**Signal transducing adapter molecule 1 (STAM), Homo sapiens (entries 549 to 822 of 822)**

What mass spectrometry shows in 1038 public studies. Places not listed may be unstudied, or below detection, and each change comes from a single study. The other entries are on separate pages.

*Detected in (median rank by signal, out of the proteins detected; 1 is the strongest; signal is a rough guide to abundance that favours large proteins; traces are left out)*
- A673 cells [rank 3000 of 5900 (2 studies, 2900 to 3000)]
- femoral artery [rank 2300 of 3600 (1 study)]
- endothelial cells [rank 2600 of 4300 (1 study)]
- H9 embryonic stem cells [rank 2600 of 4600 (1 study)]
- PL-21 cells [rank 3000 of 5700 (1 study)]
- tumor pericytes [rank 2900 of 5600 (1 study)]
- bone marrow plasma cells [rank 2800 of 4900 (2 studies, 2600 to 2900)]
- Huh7 cells (Homo sapiens with SARS coronavirus) [rank 3200 of 6500 (1 study)]
- lung adenocarcinoma cells [rank 3300 of 7100 (2 studies, 2300 to 4300)]
- colon [rank 3000 of 5800 (2 studies, 2700 to 3300)]
- adrenal gland [rank 3300 of 6900 (2 studies, 2900 to 3600)]
- monocytes [rank 2500 of 3900 (1 study)]
- hepatocyte-like cells [rank 2300 of 3300 (1 study)]
- Calu-3 cells [rank 3400 of 7400 (2 studies, 3300 to 3500)]
- heart [rank 2400 of 3600 (2 studies, 1700 to 3100)]
- LNCaP AI cells [rank 3300 of 6700 (1 study)]
- OVSAHO cells [rank 2800 of 5000 (1 study)]
- HUVEC-CS cells [rank 3100 of 5900 (1 study)]
- tonsil [rank 2900 of 5000 (1 study)]
- medulloblastoma tumor [rank 3700 of 8300 (1 study)]
- SEM cells [rank 3700 of 8100 (1 study)]
- interventricular septum [rank 3000 of 5400 (1 study)]
- pancreatic neuroendocrine neoplasm [rank 3400 of 7000 (1 study)]
- IGROV1 cells [rank 3000 of 5200 (1 study)]
- pelvis [rank 3000 of 5400 (1 study)]
- MV4-11 cells [rank 3600 of 7400 (3 studies, 2500 to 4300)]
- diffuse intrinsic pontine glioma cells [rank 2700 of 4100 (1 study)]
- sperm [rank 3300 of 6300 (2 studies, 2800 to 3800)]
- MUTZ-3 cells [rank 2700 of 4200 (1 study)]
- ERα-CALUX cells [rank 2900 of 4700 (1 study)]
- D283 Med cells [rank 4100 of 9600 (1 study)]
- temporal lobe [rank 2600 of 3800 (1 study)]
- transplanted colon organoids [rank 3500 of 6700 (1 study)]
- Flp-In T-REx 293 cells [rank 3900 of 8300 (1 study)]
- DAOY cells [rank 3300 of 5900 (2 studies, 2900 to 3700)]
- urothelial tumoroids [rank 2700 of 3800 (1 study)]
- jejunal enterocytes [rank 3400 of 6200 (1 study)]
- iPSC-derived cardiomyocyte differentiation culture [rank 2900 of 4400 (1 study)]
- KURAMOCHI cells [rank 3100 of 5100 (1 study)]
- occipital artery [rank 2800 of 4200 (1 study)]
- breast tumor [rank 3000 of 4900 (3 studies, 2800 to 3200)]
- entorhinal cortex [rank 3000 of 4800 (1 study)]
- cultured cancer cells [rank 4000 of 8300 (1 study)]
- AGS cells [rank 3200 of 5300 (3 studies, 2500 to 3200)]
- placenta barrier model [rank 3800 of 7000 (1 study)]
- kidney tubular epithelial cells [rank 4300 of 9200 (1 study)]
- T2 cells [rank 3100 of 4700 (1 study)]
- pancreatic islets [rank 3100 of 4700 (3 studies, 1800 to 3700)]
- skin tumor [rank 3700 of 6500 (1 study)]
- HMy2.C1R cells [rank 4000 of 7700 (1 study)]
- H4 cells [rank 3300 of 5100 (1 study)]
- A375R cells [rank 3400 of 5600 (1 study)]
- exocrine pancreas [rank 3500 of 5800 (2 studies, 2900 to 4000)]
- KM12 cells [rank 3400 of 5500 (2 studies, 2700 to 4200)]
- jejunal mucosa [rank 3700 of 6400 (1 study)]
- kidney cortex [rank 3700 of 6200 (1 study)]
- colon goblet cells [rank 3900 of 6800 (1 study)]
- CD4+ CAR-T cells [rank 3400 of 5100 (1 study)]
- colon mucosa [rank 3400 of 4900 (1 study)]
- vertebra [rank 3600 of 5700 (1 study)]
- Huh7 cells (Homo sapiens with MERS coronavirus) [rank 4000 of 6900 (1 study)]
- CD4+CCR6+ T cells [rank 3400 of 5000 (1 study)]
- pluripotent stem cells [rank 3600 of 5600 (1 study)]
- liver sinusoidal endothelial cells [rank 4000 of 6800 (1 study)]
- tumor [rank 3800 of 6200 (1 study)]
- thoracic aorta [rank 4000 of 6800 (1 study)]
- OE33 cells [rank 3600 of 5500 (1 study)]
- prostate cancer organoids [rank 4100 of 7100 (1 study)]
- trophectoderm-like cells [rank 4600 of 8600 (1 study)]
- CD8+ CAR-T cells [rank 3900 of 6400 (1 study)]
- intestinal organoid monolayers (Homo sapiens with microbial community) [rank 4000 of 6300 (1 study)]
- testis [rank 3800 of 5700 (1 study)]
- pelvis bone marrow [rank 3800 of 5500 (1 study)]
- RC-K8 cells [rank 4600 of 7800 (1 study)]
- hepatic stellate cells [rank 4200 of 6400 (1 study)]
- liver spheroids [rank 4100 of 5900 (1 study)]
- K029A cells [rank 4500 of 6600 (1 study)]
- embryoid bodies [rank 4800 of 7200 (1 study)]

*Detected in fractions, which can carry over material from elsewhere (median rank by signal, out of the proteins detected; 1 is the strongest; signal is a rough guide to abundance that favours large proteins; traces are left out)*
- C91/PL cells, virions (Homo sapiens with Human T-lymphotropic virus 1) [rank 18 of 2100 (1 study)]
- ARPE-19 cells, extracellular vesicles [rank 25 of 1700 (1 study)]
- T cells, extracellular vesicles [rank 23 of 560 (1 study)]
- MDA-MB-231 cells, exosomes [rank 37 of 530 (1 study)]
- MEG-01 cells, secretome [rank 78 of 2300 (1 study)]
- SW480 cells, culture medium [rank 180 of 5100 (1 study)]
- HEK293T cells, extracellular vesicles [rank 230 of 3400 (2 studies, 160 to 300)]
- LS1034 cells, culture medium [rank 420 of 5700 (1 study)]
- MCF10A cells, extracellular vesicles [rank 260 of 1000 (1 study)]
- MIHA cells, extracellular vesicles [rank 380 of 1800 (1 study)]
- HIPEC cells, extracellular vesicles [rank 430 of 2200 (1 study)]
- fibroblasts, cytosol [rank 750 of 6100 (1 study)]
- Caco-2 cells, extracellular vesicles [rank 410 of 1700 (1 study)]
- platelets, secretome [rank 440 of 1900 (1 study)]
- MDA-MB-231 cells, cytosol [rank 680 of 4200 (1 study)]
- fibroblasts, cytosol (Homo sapiens with Murine respirovirus) [rank 850 of 5900 (1 study)]
- brain white matter, myelin [rank 780 of 4600 (1 study)]
- HIPEC cells, extracellular vesicles (Homo sapiens with Human betaherpesvirus 5) [rank 570 of 2300 (1 study)]
- HCT116 cells, extracellular vesicles [rank 540 of 1800 (1 study)]
- glioblastoma cells, culture medium [rank 630 of 2400 (1 study)]
- dental pulp stem cells, culture medium [rank 620 of 2300 (1 study)]
- fibroblasts, organelles (Homo sapiens with Murine respirovirus) [rank 1100 of 6700 (1 study)]
- K562 cells, lysosomes [rank 860 of 3700 (1 study)]
- K562 cells, lysosomal insoluble fraction [rank 870 of 3600 (1 study)]
- iPSC-derived astrocytes, extracellular vesicles [rank 890 of 3600 (1 study)]
- myotubes, culture medium [rank 740 of 2500 (1 study)]
- hippocampus, lysis buffer extract [rank 980 of 4300 (1 study)]
- iPSC-derived astrocytes, extracellular vesicles (Homo sapiens with JC polyomavirus) [rank 960 of 3600 (1 study)]
- iPSC-derived astrocytes, culture medium [rank 920 of 3100 (1 study)]
- fibroblasts, organelles [rank 1300 of 6700 (1 study)]
- angular gyrus, sarkosyl-insoluble fraction [rank 1100 of 4000 (1 study)]
- hippocampus, RIPA buffer extract [rank 1200 of 4200 (1 study)]
- BLaER1 cells, chromatin [rank 1300 of 4800 (1 study)]
- neuroblastoma xenograft, plasma membrane [rank 1200 of 4400 (1 study)]
- spinal cord, synaptoneurosomes [rank 1400 of 5500 (1 study)]
- engineered vascular tissue, soluble extract [rank 1700 of 8100 (1 study)]
- retina, lysis buffer extract [rank 1300 of 4400 (1 study)]
- retina, RIPA buffer extract [rank 1300 of 4600 (1 study)]
- cerebral cortex, synaptoneurosomes [rank 1500 of 5400 (1 study)]
- IMR-90 cells, soluble fraction [rank 1900 of 7100 (1 study)]

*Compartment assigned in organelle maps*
- cytoplasm [MRC-5 cells, fibroblasts]
- cytosol [HFFF2 cells, SGBS adipocytes, SGBS preadipocytes]
- cytosol, including cytoskeleton [HCC827 cells]

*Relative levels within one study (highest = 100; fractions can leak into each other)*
- BT-549 cells 100, HCC70 cells 70, HCC1187 cells 65, MCF7 cells 62, down to SK-BR-3 cells 45
- MDA-MB-157 cells 100, BT-20 cells 82, HCC38 cells 78, T47D cells 78, down to CAL-51 cells 51
- BT-549 cells 100, MDA-MB-231 cells 71, HCC2157 cells 69, SUM185PE cells 67, down to MDA-MB-468 cells 42
- foreskin fibroblasts 100, embryoid bodies 46, induced pluripotent stem cells 39
- RKO cells 100, HT-29 cells 40, induced pluripotent stem cells 33
- foreskin fibroblasts 100, embryoid bodies 62, embryonic stem cells 57
- HEL92.1.7 cells 100, HL-60 cells 71, ME-1 cells 65, UT-7 cells 63, down to PL-21 cells 19
- MOLT-16 cells 100, TALL-104 cells 89, MOLT-14 cells 86, COG-LL-317 cells 83, down to TANOUE cells 35
- COR-L24 cells 100, TT cells 67, SU.86.86 cells 39, KYSE-270 cells 26
- fractions of trophectoderm stem cells: extracellular vesicles 100, whole 49
- SNU-387 cells 100, HLE cells 68, HepG2 cells 55, PH5CH hepatocytes 52, down to SNU-182 cells 35
- AsPC-1 cells 100, HPAC cells 39, SW1990 cells 38, MIA PaCa-2 cells 32, down to Panc 10.05 cells 25
- SNU-387 cells 100, HLE cells 68, HepG2 cells 55, PH5CH-LTm cells 54, down to SNU-182 cells 35
- pancreatic stellate cells 100, PANC-1 and stellate cell co-culture 50, PANC-1 cells 44
- SK-OV-3 cells 100, CaOV3 cells 81, ES-2 cells 69, OVSAHO cells 54, down to JHOC-5 cells 32
- bone marrow reticulocytes 100, reticulocytes 64, red blood cells 34
- K562 cells 100, MOLM-16 cells 63, NOMO-1 cells 44
- BT-549 cells 100, MDA-MB-231 cells 94, MCF10A cells 5
- fractions of HEK293T cells: whole 100, microsomes 61, REEP5-positive ER membrane vesicles 30
- fractions of MDA-MB-231 cells: small extracellular vesicles 100, blebbisomes 59, motile vesicles 35, large extracellular vesicles 30

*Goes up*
- SARS-CoV-2 infection (24 h) vs uninfected — human A549-ACE2 cells — 1.3x (n=2)
- BT-549 triple-negative breast cancer cells vs non-tumorigenic MCF-10A cells — human BT-549 breast cancer cells vs human MCF-10A breast epithelial cells — 20x (n=9)
- SARS-CoV-2 infection (24 h) vs mock — human Calu-3 cells — 1.3x (n=3)
- day 43 vs day 0 of differentiation — human cerebral organoids derived from stem cells — 1.4x (n=4)
- day 70 vs day 0 of differentiation — human cerebral organoids derived from stem cells — 2x (n=4)
- day 120 vs day 0 of differentiation — human cerebral organoids derived from stem cells — 1.9x (n=4)
- cortical organoids (IDMA medium) vs undifferentiated iPSCs — 10-week cortical organoids differentiated from human induced pluripotent stem cells vs human induced pluripotent stem cells (UCLiOO017-A-1 line) — 2.1x (n=3)
- UVA irradiation (7 days) vs unirradiated — primary normal human epidermal keratinocytes (NHEK) expanded in culture — quantified only in UVA 7 d (n=3)
- 5 µM FRB56 vs untreated — patient-derived GNS166 glioma stem cells cultured as adherent neural stem cell cultures — 1.5x (n=4)
- HNF4A DNA-binding domain deletion vs wild type, at day 9 — hepatic progenitor cells (day 9 of differentiation) derived from human embryonic stem cells — 1.5x (n=4)
- HNF4A DNA-binding domain deletion vs wild type, at day 16 — immature hepatocytes (day 16 of differentiation) derived from human embryonic stem cells — 1.6x (n=4)
- Ngn2-induced neurons (18 days) vs hiPSCs — human hiPSC-derived Ngn2-induced neurons vs human hiPSCs — 2.1x (n=2)
- day 1 vs day 0 of neuronal differentiation — H9 human embryonic stem cells differentiating into induced neurons by NGN2 induction — 1.4x (n=2)
- day 2 vs day 0 of neuronal differentiation — H9 human embryonic stem cells differentiating into induced neurons by NGN2 induction — 1.7x (n=2)
- day 4 vs day 0 of neuronal differentiation — H9 human embryonic stem cells differentiating into induced neurons by NGN2 induction — 1.9x (n=2)
- day 6 vs day 0 of neuronal differentiation — H9 human embryonic stem cells differentiating into induced neurons by NGN2 induction — 2.1x (n=2); this study has 3 more such comparisons
- 9 days of differentiation vs undifferentiated iPSCs — human iPSC-derived NGN2-induced glial-free excitatory neurons (igNeurons) differentiated from iPSCs — 2.5x (n=3)
- day 40 neurons vs undifferentiated iPSCs — human iPSC-derived NGN2-induced glial-free excitatory neurons (igNeurons) differentiated from iPSCs — 2.5x (n=3)
- day 7 of neuronal induction vs undifferentiated iPSCs — human iPSC-derived cells carrying doxycycline-inducible NGN2, cultured feeder-free — 1.7x (n=3)
- iPSC-derived endothelial cells (day 21) vs undifferentiated iPSCs — human iPSC-derived endothelial cells vs human induced pluripotent stem cells — 1.8x (n=3)
- day 17 of differentiation vs day 0 — human induced pluripotent stem cells differentiated into keratinocytes in culture — 1.5x (n=5)
- day 3 of neuronal differentiation vs undifferentiated iPSCs — human KOLF2.1J iPSCs differentiated into neurons in culture — 2.1x (n=5)
- day 7 of neuronal differentiation vs undifferentiated iPSCs — human KOLF2.1J iPSCs differentiated into neurons in culture — 2.2x (n=5)
- day 10 of neuronal differentiation vs undifferentiated iPSCs — human KOLF2.1J iPSCs differentiated into neurons in culture — 2.8x (n=5)
- day 14 of neuronal differentiation vs undifferentiated iPSCs — human KOLF2.1J iPSCs differentiated into neurons in culture — 2.4x (n=5); this study has 2 more such comparisons
- day 3 vs day 0 of doxycycline-induced NGN3 differentiation — human NGN3-inducible iPSC-derived neurons (NGN3m line) differentiated in culture — 2.1x (n=3)
- day 5 vs day 0 of doxycycline-induced NGN3 differentiation — human NGN3-inducible iPSC-derived neurons (NGN3m line) differentiated in culture — 2.2x (n=3)
- day 11 of differentiation vs day 0 iPSCs — human Ff-I01 iPSCs differentiated into hepatocyte-like cells in 2D culture — 1.3x (n=3)
- day 13 of differentiation vs day 0 iPSCs — human Ff-I01 iPSCs differentiated into hepatocyte-like cells in 2D culture — 1.6x (n=3)
- day 17 of differentiation vs day 0 iPSCs — human Ff-I01 iPSCs differentiated into hepatocyte-like cells in 2D culture — 2.3x (n=2)
- day 21 of differentiation vs day 0 iPSCs — human Ff-I01 iPSCs differentiated into hepatocyte-like cells in 2D culture — 2.3x (n=3)
- hepatocellular carcinoma tumor vs adjacent non-tumor tissue — liver tissue from patients with hepatocellular carcinoma — 1.7x (n=124)
- day 15 of differentiation vs day 0, wild type — human LUHMES cells differentiated towards neurons in culture — 2.2x (n=3)
- E6 medium (no FGF2 or TGFβ, 48 h) vs E8 medium — conditioned culture medium of human Man-13 embryonic stem cells — 2.9x (n=4)
- TGF-β1 (10 days) vs untreated — human MCF10A cells — 1.4x (n=2)
- MDA-MB-231 triple-negative breast cancer cells vs non-tumorigenic MCF-10A cells — human MDA-MB-231 breast cancer cells vs human MCF-10A breast epithelial cells — 19x (n=9)
- STAU1 knockdown vs control — human RD embryonal rhabdomyosarcoma cells — 2.1x (n=3)
- 48 h after enzymatic dissociation vs undissociated monolayer — human induced pluripotent stem cell-derived retinal pigment epithelium monolayers — 1.3x (n=3)
- FLCN knockout vs FLCN wild-type — human RPTEC/TERT1 renal proximal tubular epithelial cells — 1.7x (n=3)
- 8 days vs 0 min of differentiation — human pluripotent stem cells differentiating into cerebral organoids — 1.3x (n=4)
- TNF plus cycloheximide (24 h) vs before treatment — culture supernatant of human THP-1 cells — 2.1x (n=4)

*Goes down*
- ZDHHC9 knockdown vs control shRNA — human 143B osteosarcoma cells — 1.6x (n=3)
- 22Rv1 prostate cancer cells vs benign RWPE-1 cells, both in MEM — human 22Rv1 prostate cancer cells vs human RWPE-1 benign prostate epithelial cells — 2.2x (n=3)
- Alzheimer's disease (Braak 4-6) vs non-demented controls (Braak 0-3) — frontal cortex tissue homogenates from human donors — 1.5x (n=30)
- cerebral amyloid angiopathy vs non-demented controls (Braak 0-3) — frontal cortex tissue homogenates from human donors — 1.5x (n=5)
- IFNα2a vs untreated, in USP18 knockout — human HAP1 cells — quantified only in KO (n=3)
- POMGNT1 knockout vs wild type — human HEK293T cells — 2.5x (n=5)
- MG132 vs DMSO in cysteine-free medium — human HEK293T cells — 1.6x (n=4)
- serum-free substitute vs fetal bovine serum at seeding, 1 week culture — 3D spheroids of primary human hepatocytes — 2.8x (n=4)
- serum-free substitute vs fetal bovine serum at seeding, 3 weeks culture — 3D spheroids of primary human hepatocytes — 3x (n=4)
- venetoclax-azacitidine resistant subline vs parental — human HL-60 acute myeloid leukemia cells — quantified only in parental (n=4)
- RSL3 vs vehicle (DMSO) — human HT-1080 fibrosarcoma cells — 1.5x (n=3)
- day 60 vs day 5 of maturation, cTnC D65A mutant — human iPSC-derived cardiomyocytes — 2.2x (n=3)
- chronic BRAF-inhibitor resistant vs parental, both DMSO-treated — human K029A melanoma cells — 2x (n=3)
- LNCaP prostate cancer cells vs benign RWPE-1 cells, both in MEM — human LNCaP prostate cancer cells vs human RWPE-1 benign prostate epithelial cells — 1.6x (n=3)
- 3T3-L1A-derived extracellular vesicles (2 µg/ml, 48 h) vs untreated — human MCF-7 breast cancer cells — 1.5x (n=9)
- PC3 prostate cancer cells vs benign RWPE-1 cells, both in MEM — human PC3 prostate cancer cells vs human RWPE-1 benign prostate epithelial cells — 1.7x (n=3)
- erythrocytes vs circulating reticulocytes — human erythrocytes isolated from peripheral blood vs human circulating reticulocytes isolated from peripheral blood — 1.9x (n=4)
- TA shRNA knockdown vs no knockdown, both with doxycycline for 9 days — human WaGa Merkel cell carcinoma cells — 1.6x (n=3)
- etoposide-resistant WERI-ETOR vs parental WERI-RB1 — human WERI-RB1 retinoblastoma cells — 1.7x (n=5)

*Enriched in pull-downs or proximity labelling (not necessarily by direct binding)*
- APEX-KCNK3 pull-down vs YFP or empty-vector control — streptavidin pull-downs of biotinylated proteins from human cells expressing APEX constructs — quantified only in APEX-KCNK3 (n=3)
- RAF1 catalytic domain-TurboID vs GFP-TurboID, both in full medium — streptavidin pull-downs of biotinylated proteins from human cells with doxycycline-inducible TurboID fusions — 2x (n=3)
- FLAG-TurboID-UPF1 vs FLAG-TurboID alone, in SMG7 knockout cells with SMG5 knockdown — streptavidin pull-downs of biotinylated proteins from human Flp-In T-REx 293 cells expressing FLAG-TurboID constructs — quantified only in UPF1 KO+SMG5 KD (n=3)
- Kir2.1 wild-type BioID vs transmembrane control BioID — BirA*-FLAG bait BioID streptavidin pull-downs from human Flp-In T-REx 293 cells — 10x (n=3)
- Kir2.1 Δ314-315 mutant BioID vs transmembrane control BioID — BirA*-FLAG bait BioID streptavidin pull-downs from human Flp-In T-REx 293 cells — 49x (n=3)
- APEX2-CFTR WT pull-down vs non-transfected cells — streptavidin pull-downs of biotinylated proteins from human HEK293 cells — quantified only in APEX2-CFTR WT (n=3)
- DOR-APEX2 pull-down vs cytoplasmic GFP-APEX2 pull-down, both with non-targeting siRNA — streptavidin pull-downs of APEX2-biotinylated proteins from human HEK293 Flp-In cells — 2.2x (n=3)
- HA-miniTurboID-DPP9 S730A pull-down vs cells without bait, both with thapsigargin — streptavidin pull-downs of biotinylated proteins from human HEK293 DPP9 knockout Flp-In T-REx cells — quantified only in mTB-DPP9 S730A bait (n=2)
- TurboID-TMEM192 vs cytosolic TurboID-NES, both after starvation and replenishment — streptavidin pull-downs of biotinylated proteins from human Flp-In T-REx 293 cells expressing TurboID fusions — 15x (n=3)
- anti-SSBP1 antibody vs control IgG — antibody-guided proximity-labeling pull-downs from human HEK293T cells — quantified only in SSBP1 antibody (n=3)
- anti-TOMM20 antibody vs control IgG — antibody-guided proximity-labeling pull-downs from human HEK293T cells — 7.9x (n=3)
- full-length NTR protein bait vs eDHFR control bait — Virotrap anti-FLAG pull-downs of particles from human HEK293T cells — 3.5x (n=3)
- NTR proteoform bait vs eDHFR control bait — Virotrap anti-FLAG pull-downs of particles from human HEK293T cells — 2.6x (n=3)
- APEX2-SEC12 vs APEX2 alone, in parental cells — human 293T cells expressing APEX2 alone or APEX2-tagged ER exit site components — quantified only in PAR SEC12 (n=4)
- APEX2-SEC13 vs APEX2 alone, in parental cells — human 293T cells expressing APEX2 alone or APEX2-tagged ER exit site components — quantified only in PAR SEC13 (n=4)
- APEX2-SEC23B vs APEX2 alone, in parental cells — human 293T cells expressing APEX2 alone or APEX2-tagged ER exit site components — quantified only in PAR SEC23B (n=4)
- APEX2-SEC24A vs APEX2 alone, in parental cells — human 293T cells expressing APEX2 alone or APEX2-tagged ER exit site components — quantified only in PAR SEC24A (n=4); this study has 10 more such comparisons
- ARL6IP1-FAM134B heterodimer (V1-ARL6IP1/V2-FAM134B) pull-down vs Venus control — GFP-Trap pull-downs from human HEK293T cells transiently expressing split-Venus constructs — 2.1x (n=3)
- APEX2-HspB2 with equimolar HspB3 vs APEX2-NLS control — streptavidin pull-downs of biotinylated proteins from human HEK293T cells — 3.2x (n=2)
- late endosome/lysosome APEX2 (LAMTOR1) vs cytosolic APEX2 (NES) — streptavidin pull-downs of APEX2-biotinylated proteins from human HEK293T cells — 2.9x (n=3)
- TurboID::SQSTM1 pull-down vs TurboID alone — streptavidin pull-downs of biotinylated proteins from human HEK-293T cells transduced with lentiviral constructs — 3.7x (n=4)
- APEX-p62 pull-down vs APEX alone — APEX proximity-labelling pull-downs from human HEK293T cells — 2.1x (n=5)
- SunTag-lamin A vs untagged lamin A — streptavidin pull-downs from paraformaldehyde-fixed human HEK293T cells expressing lamin A, labelled in trans with scFv-APEX2 — 3.4x (n=3)
- ERα pull-down vs IgG control, wild-type ERα vehicle — anti-ERα RIME pull-downs from human HepG2 cells stably expressing wild-type ERα vs IgG control RIME pull-downs from human HepG2 cells stably expressing ERα — quantified only in WT vehicle (n=2)
- p53 pull-down vs IgG control, in starvation medium — anti-p53 (DO1) RIME pull-downs from nuclei of human HepG2 cells — quantified only in p53 starvation (n=3)
- Kv1.3-TurboID fusion pull-down vs non-TurboID control pull-down — streptavidin pull-downs of biotinylated proteins from human Jurkat T cells — quantified only in Kv1.3-TurboID (n=3)
- anti-ER pull-down vs rabbit IgG, both DMSO-treated — RIME pull-downs from human MCF7 cells — quantified only in ER DMSO (n=4)
- anti-ER pull-down vs rabbit IgG, both Nutlin-treated — RIME pull-downs from human MCF7 cells — 8.8x (n=4)
- IFNAR1-TurboID vs Lyn11-GFP-TurboID, no IFN-α2 — streptavidin pull-downs of biotinylated proteins from human MRC-5/hTERT lung fibroblasts expressing TurboID fusions — 41x (n=2)
- IFNAR1-TurboID vs Lyn11-GFP-TurboID, both with IFN-α2 for 60 min — streptavidin pull-downs of biotinylated proteins from human MRC-5/hTERT lung fibroblasts expressing TurboID fusions — 26x (n=3)
- LAMTOR1-GFP pull-down vs GFP alone, in USP32 wild-type cells — GFP-Trap pull-downs from transfected human RPE-1 cells — 3.8x (n=3)
- APEX2-CCNF biotinylation with biotin-phenol vs without biotin-phenol — streptavidin pull-downs from human SH-SY5Y cells stably expressing myc-APEX2-CCNF — quantified only in with biotin-phenol (n=3)
- probe 2 vs Navtemadlin alone without probe — streptavidin-enriched proteins from human SJSA-1 cells photo-crosslinked with clickable probes — quantified only in Probe 2 (n=4)

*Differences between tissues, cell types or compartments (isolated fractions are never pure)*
- nucleus vs cytosol, resting cells — Homo sapiens CD4+ T cells — 4.3x lower (n=3)
- membrane/organelle fraction vs cytosol, resting cells — Homo sapiens CD4+ T cells — 3.2x lower (n=3)
- isolated cerebral vessels vs bulk cortical tissue — cortical brain tissue of healthy adult humans — 7.4x lower (n=4)
- cultured fibroblasts vs cultured keratinocytes — Homo sapiens — 2.2x higher (n=5)
- fibroblasts vs iPSCs — Homo sapiens — 2.6x higher (n=3)
- foreskin fibroblasts vs H9 embryonic stem cells — Homo sapiens — 1.7x higher (n=3)
- foreskin fibroblasts vs HS980 embryonic stem cells — Homo sapiens — 1.7x higher (n=3)
- microsomes vs cell lysate — human HEK293T cells expressing cleavable epitope-tagged REEP5 — 1.7x lower (n=3)
- KURAMOCHI vs CAOV3 cells — Homo sapiens — 1.7x lower (n=6)
- MoVes vs small EVs — extracellular vesicles from human MDA-MB-231 breast cancer cells — 2.7x lower (n=3)
- nucleus vs whole cell input — human neural stem cells — 1.7x lower (n=4)
- nucleus vs cytosol — human neural stem cells — 2x lower (n=4)
- hSYN1::dTomato+ neurons vs SOX2::EGFP+ progenitors at day 90 — Homo sapiens — 1.3x higher (n=3)
- hSYN1::dTomato+ neurons vs SOX2::EGFP+ progenitors at day 120 — Homo sapiens — 1.4x higher (n=3)
- PC3 vs 22RV1 cells, both vehicle controls in full medium — Homo sapiens — 1.5x lower (n=2)
- RKO cells vs iPSCs — Homo sapiens — 3.1x higher (n=3)
- extruded nanovesicles vs whole cell lysate — Homo sapiens trophectoderm stem cells — 3.2x lower (n=5)
- extracellular vesicles vs whole cell lysate — Homo sapiens trophectoderm stem cells — 2.2x higher (n=6)
- whole adipose tissue vs stromal vascular fraction — Homo sapiens — 2.7x higher (n=7)

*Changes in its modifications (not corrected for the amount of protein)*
- K162 ubiquitylation (GlyGly on lysine) (Q92783): atrial fibrillation vs sinus rhythm — left atrial appendage tissue of patients undergoing cardiac valve surgery — 1.8x higher (n=3)
- K170 ubiquitylation (GlyGly on lysine) (Q92783): atrial fibrillation vs sinus rhythm — left atrial appendage tissue of patients undergoing cardiac valve surgery — 2.1x higher (n=3)
- S156 phosphorylation (Q92783): 30 min anti-IgM stimulation vs unstimulated, both with DMSO solvent — human BL-2 Burkitt lymphoma cells — 1.3x higher (n=2)
- S156 phosphorylation (Q92783): glucagon vs vehicle — human hepatocellular carcinoma cells, phosphopeptide-enriched — 1.9x lower (n=4)
- S156 phosphorylation (Q92783): vvDD-IL2 vaccinia virus infection vs mock — human PANC-1 pancreatic carcinoma cells — 1.6x lower (n=4)
- S156 phosphorylation (Q92783): DYRK1A(WT)-SFB overexpression vs parental — human RPE-1 retinal pigment epithelial cells — 1.4x lower (n=4)
- S156 phosphorylation (Q92783): hypoxia and glucose deprivation vs normoxia and glucose-replete — human T24 bladder cancer cells — 2.2x lower (n=3)
- Y198 tyrosine phosphorylation (Q92783): CSK inhibitor (15 min) vs DMSO — human DOHH2 B-cell lymphoma cells — 12x higher (n=3)
- Y198 tyrosine phosphorylation (Q92783): CSK inhibitor (120 min) vs DMSO — human DOHH2 B-cell lymphoma cells — 2.4x higher (n=3)
- Y198 tyrosine phosphorylation (Q92783): CSK inhibitor (15 min) vs DMSO — human HBL1 B-cell lymphoma cells — 2.6x higher (n=3)
- Y198 phosphorylation (Q92783): regorafenib, selumetinib, vemurafenib and GDC-0994 combination vs vehicle — human SW620 colorectal carcinoma cells — 1.9x lower (n=2)
- Y198 phosphotyrosine (Q92783): BTK L528W vs wild-type BTK, both DMSO-treated — human TMD8 lymphoma cells expressing BTK — 2.3x higher (n=2)
- Y198 phosphotyrosine (Q92783): pirtobrutinib vs DMSO in wild-type BTK cells — human TMD8 lymphoma cells expressing BTK — 2.5x higher (n=2)
- Y198 phosphotyrosine (Q92783): pirtobrutinib vs DMSO in BTK L528W cells — human TMD8 lymphoma cells expressing BTK — 2.1x higher (n=3)
- Y198 tyrosine phosphorylation (Q92783): 3-IB-PP1 (15 min) vs DMSO — human TMD8 B-cell lymphoma cells expressing analog-sensitive CSK-T266G — 3.5x higher (n=2)
- Y381 tyrosine phosphorylation (Q92783): CSK inhibitor (15 min) vs DMSO — human HBL1 B-cell lymphoma cells — 3.6x higher (n=3)
- Y384 tyrosine phosphorylation (Q92783): CSK inhibitor (120 min) vs DMSO — human DOHH2 B-cell lymphoma cells — 2.1x lower (n=3)
- Y384 tyrosine phosphorylation (Q92783): CSK inhibitor (15 min) vs DMSO — human HBL1 B-cell lymphoma cells — 3.6x higher (n=3)
- Y384 tyrosine phosphorylation (Q92783): CSK inhibitor (120 min) vs DMSO — human HBL1 B-cell lymphoma cells — 2.1x higher (n=3)
- Y384 tyrosine phosphorylation (Q92783): 3-IB-PP1 (15 min) vs DMSO — human TMD8 B-cell lymphoma cells expressing analog-sensitive CSK-T266G — 4.8x higher (n=2)
- Y384 tyrosine phosphorylation (Q92783): CSK inhibitor (15 min) vs DMSO — human TMD8 B-cell lymphoma cells — 1.8x higher (n=3)